Title: Mus musculus Kinetochore protein Spc24 (Spc24) [Q9D083]

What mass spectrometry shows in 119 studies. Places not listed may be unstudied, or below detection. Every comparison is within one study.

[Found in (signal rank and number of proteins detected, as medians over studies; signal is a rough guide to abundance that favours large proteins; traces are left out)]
- mini-oocytes: no. 1500 of 6000 (1 study)
- oocytes and preimplantation embryos: no. 1200 of 2600 (1 study)
- retinal progenitor cells: no. 1700 of 4700 (1 study)
- bone marrow inflammatory monocytes: no. 2000 of 6700 (1 study)
- neural stem cells: no. 2100 of 6000 (2 studies, 1700 to 2400)
- somites: no. 2500 of 7500 (1 study)
- gastruloids: no. 2000 of 5000 (1 study)
- head: no. 2200 of 5800 (1 study)
- spermatocytes: no. 2400 of 7000 (1 study)
- primary myoblasts: no. 2300 of 6000 (1 study)
- pre-B cells: no. 1600 of 3100 (1 study)
- anterior presomitic mesoderm: no. 2600 of 7500 (1 study)
- full-grown oocytes: no. 1800 of 3800 (2 studies, 1800 to 1900)
- immortalized bone marrow-derived macrophages: no. 2100 of 4800 (2 studies, 1400 to 2800)
- E0771 cells: no. 2400 of 6000 (1 study)
- spleen: no. 2800 of 8100 (3 studies, 1800 to 4800)
- embryonic stem cells: no. 2300 of 5100 (22 studies, middle half 1900 to 2700)
- MIN6 cells: no. 2900 of 8300 (1 study)
- pluripotent stem cells: no. 2700 of 7000 (1 study)
- embryo: no. 2400 of 5400 (2 studies, 2000 to 2700)
- posterior presomitic mesoderm: no. 2800 of 7400 (1 study)
- lung adenocarcinoma cells: no. 2500 of 5500 (1 study)
- 1-cell embryo: no. 1700 of 2500 (1 study)
- Hoxb8 progenitor cells: no. 2300 of 4800 (1 study)
- CD4+ T cells: no. 2700 of 6100 (3 studies, 2400 to 4900)
- Ba/F3 cells: no. 2600 of 5300 (2 studies, 2500 to 2700)
- bone marrow monocytes: no. 2300 of 4200 (1 study)
- spermatogonia: no. 2800 of 5900 (2 studies, 2600 to 3000)
- morula: no. 2100 of 3300 (1 study)
- neocortex: no. 2700 of 5100 (1 study)
- blood progenitor cells: no. 3500 of 8300 (1 study)
- oocytes: no. 2400 of 3900 (2 studies, 1300 to 3600)
- embryonic fibroblasts: no. 3400 of 6900 (9 studies, middle half 3200 to 4300)
- round spermatids: no. 3400 of 7000 (1 study)
- colon epithelial cells: no. 2800 of 4700 (1 study)
- CLU177 cells: no. 2800 of 4100 (1 study)
- thymus: no. 3300 of 5800 (2 studies, 2400 to 4300)
- small cell lung cancer cells: no. 3300 of 5700 (1 study)
- AML cells: no. 3300 of 5600 (1 study)
- lung tumor: no. 3000 of 4400 (1 study)
- B cells: no. 3900 of 7500 (1 study)
- cytotoxic T cells: no. 3700 of 6700 (4 studies, 2800 to 4200)
- CD8+ T cells: no. 3800 of 6700 (7 studies, 2700 to 5200)
- mIMCD3 cells: no. 3500 of 5400 (1 study)
- embryonic cerebral cortex: no. 3500 of 5300 (1 study)
- B16-F10 cells: no. 4100 of 7400 (1 study)
- mast cells: no. 3900 of 6600 (1 study)
- spinal cord stem cell cultures: no. 4300 of 7700 (1 study)
- pancreatic epithelial cells: no. 3700 of 5400 (1 study)
- bone marrow: no. 4400 of 7600 (2 studies, 4200 to 4500)
- T cells: no. 4200 of 6800 (2 studies, 4100 to 4200)
- BV-2 cells: no. 4300 of 7100 (2 studies, 3100 to 5500)
- CGR8 cells: no. 4000 of 6000 (1 study)
- NIH-3T3 cells: no. 4300 of 6800 (2 studies, 4000 to 4600)
- hematopoietic progenitor cells: no. 4300 of 6600 (1 study)
- muscle stem cells: no. 4400 of 6900 (1 study)
- MutuDC cells: no. 4200 of 6400 (1 study)
- Th2 cells: no. 4900 of 7200 (1 study)
- ovary: no. 5200 of 7900 (1 study)
- Hepa 1-6 cells: no. 5300 of 7800 (1 study)
- testis: no. 6300 of 9600 (2 studies, 5300 to 7300)

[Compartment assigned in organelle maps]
- cytosol (UniProt gives nucleus and chromosome): E14TG2a cells

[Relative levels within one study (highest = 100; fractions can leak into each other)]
- fractions of neural stem cells: cytosol 100, whole 75, nucleus 32

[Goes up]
- anti-CD40 + IL-4 (40 h) vs naive — B cells purified from lymph nodes of adult C57BL/6 mice — quantified only in CD40 + IL-4 (n=3)
- anti-IgM (40 h) vs naive — B cells purified from lymph nodes of adult C57BL/6 mice — quantified only in IgM (n=3)
- anti-IgM + anti-CD40 (40 h) vs naive — B cells purified from lymph nodes of adult C57BL/6 mice — quantified only in IgM + CD40 (n=3)
- anti-IgM + anti-CD40 + IL-4 (40 h) vs naive — B cells purified from lymph nodes of adult C57BL/6 mice — quantified only in IgM + CD40 + IL-4 (n=3)
- anti-IgM + IL-4 (40 h) vs naive — B cells purified from lymph nodes of adult C57BL/6 mice — quantified only in IgM + IL-4 (n=3)
- FOXK1 overexpression vs empty vector, non-stimulated — primary CD4+ T cells from mice transduced with a Foxk1 vector vs primary CD4+ T cells from mice transduced with an empty vector — 1.7x (n=4)
- G2 and M phase vs late G1 phase — activated OT-1 CD8 T cells expanded in culture from mouse lymph nodes, fixed and sorted by cell cycle phase — 1.7x (n=3)
- CD3/CD28 stimulation for 48 h vs not stimulated, Foxk1 knockout — CD8+ T cells from wild-type mice — quantified only in KO 48 h (n=4)
- Yamanaka factor induction (i4F-NES) vs control — cortex of E15.5 mouse embryos — 2.5x (n=4)
- LPS (6 h) vs untreated, in MARCKS knockout cells — immortalized mouse macrophages with CRISPR MARCKS knockout — 3.3x (n=3)
- LPS (24 h) vs untreated, in MARCKS knockout cells — immortalized mouse macrophages with CRISPR MARCKS knockout — 2.6x (n=3)
- wild-type Citrobacter rodentium infection vs uninfected — intestinal epithelial cells isolated from the colon of mice — 2.3x (n=2)
- ethanol vs untreated, in Bbs4 knockout cells — mouse kidney medullary (KM) cells — quantified only in Bbs4 KO EtOH (n=3)
- CCl4 vs olive oil control — liver of male C57BL/6 mice — 7.5x (n=3)
- tirapazamine-resistant subline (kept in 5 µM tirapazamine) vs parental line — mouse MH22a hepatoma cells — 1.3x (n=3)
- 4F mini-oocytes (day 21) vs in vivo fully grown oocytes — oocyte-like cells (mini-oocytes) induced in culture from mouse embryonic stem cells vs fully grown oocytes collected from ovaries of mice — 1.7x (n=3)
- postnatal day 15 vs day 10 — oocytes isolated from mouse ovaries — 1.7x (n=6)
- Psmb7 knockout vs ROSA control knockout, both stimulated with LPS — RAW264.7-Dox-Cas9 mouse macrophage cells with Cas9 induced by doxycycline — 1.7x (n=3)

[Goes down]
- TLR9 ligand added vs none, in wild-type B cells stimulated with anti-IgM and anti-CD40 — splenic CD23+ B cells from mice, purified and stimulated in vitro — 1.4x (n=4)
- TLR9 ligand added vs none, in Rock1 knockout B cells stimulated with anti-IgM and anti-CD40 — splenic CD23+ B cells from mice, purified and stimulated in vitro — 1.6x (n=4)
- quizartinib (24 h) vs untreated — mouse Ba/F3 cells expressing FLT3-ITD with the insertion in the juxtamembrane domain — 1.7x (n=4)
- midostaurin (100 nM, 24 h) vs untreated — subcellular fractions of mouse Ba/F3 cells expressing FLT3-ITD in the juxtamembrane domain — 1.8x (n=3)
- mTOR inhibitor (5 days) vs normal E4.5 — single pre-implantation mouse embryos — quantified only in E4.5 normal (n=4)
- Elp3 knockout vs control, both DMSO — mouse EPP2 pancreatic cancer cells with doxycycline-induced Cas9 — 1.7x (n=5)
- Ctu1 knockout vs control, both with 50 nM rapamycin — mouse EPP2 pancreatic cancer cells with doxycycline-induced Cas9 — 2.2x (n=5)
- Elp3 knockout vs control, both with 50 nM rapamycin — mouse EPP2 pancreatic cancer cells with doxycycline-induced Cas9 — 2.5x (n=5)
- 50 nM rapamycin (40 h) vs DMSO in Ctu1 knockout cells — mouse EPP2 pancreatic cancer cells with doxycycline-induced Cas9 — 2.1x (n=5)
- 50 nM rapamycin (40 h) vs DMSO in Elp3 knockout cells — mouse EPP2 pancreatic cancer cells with doxycycline-induced Cas9 — 1.8x (n=5)
- NPLC0393 vs no NPLC0393, both with CCl4 — liver of male C57BL/6 mice — 4.6x (n=3)
- IgE and IL-33 vs untreated — cultured primary mouse mast cells — 1.6x (n=4)
- IgE, IL-4 and IL-33 vs untreated — cultured primary mouse mast cells — 2.1x (n=4)
- E15.5 vs E14 — neocortex lysate of CD-1 mice — 3.2x (n=3)
- LPS vs untreated, in ROSA control knockout cells — RAW264.7-Dox-Cas9 mouse macrophage cells with Cas9 induced by doxycycline — 2.7x (n=3)
- round spermatids vs late diplotene spermatocytes — sorted male germ cells from mouse testis — 1.5x (n=3)
- zygotene vs leptotene spermatocytes — sorted male germ cells from mouse testis — 1.6x (n=3)
- 4 weeks vs 1 week of age — spleen of C57BL/6J mice — 2.7x (n=10)
- 8 weeks vs 4 weeks of age — spleen of C57BL/6J mice — 2.3x (n=10)
- young plasma sEV injection vs PBS injection — testis of 21-month-old male C57BL/6J mice — 1.6x (n=4)
- IL-1β and IL-23 (psoriatic) vs IL-7 alone (homeostatic) — in vitro-expanded IL-17-producing γδ T cells from mouse lymph nodes — 1.7x (n=12)

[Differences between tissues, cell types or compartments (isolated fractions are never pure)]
- nucleus vs whole cell input — mouse neural stem cells — 2.3x lower (n=4)
- nucleus vs cytosol — mouse neural stem cells — 3.1x lower (n=4)

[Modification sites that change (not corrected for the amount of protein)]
- S181 phosphorylation (Q9D083): MEK inhibitor vs DMSO — mouse Ba/F3 pro-B cells expressing JAK2 V617F — 7.3x lower (n=4)
- S181 phosphorylation (Q9D083): Ybx1 shRNA knockdown vs non-targeting shRNA — mouse Ba/F3 pro-B cells expressing JAK2 V617F — quantified only in Ybx1 knockdown (n=4)
- S181 phosphorylation (Q9D083): 4OHT induction of cRAF-ErT2 (2 h) vs non-induced, both with DMSO — Erk1-knockout, Erk2-null mouse embryonic stem cells expressing analogue-sensitive Erk2 Q103A and inducible cRAF-ErT2 — 3x higher (n=3)
- S181 phosphorylation (Q9D083): 1-NM-PP1 vs DMSO pretreatment, both with 4OHT induction — Erk1-knockout, Erk2-null mouse embryonic stem cells expressing analogue-sensitive Erk2 Q103A and inducible cRAF-ErT2 — 2.7x lower (n=3)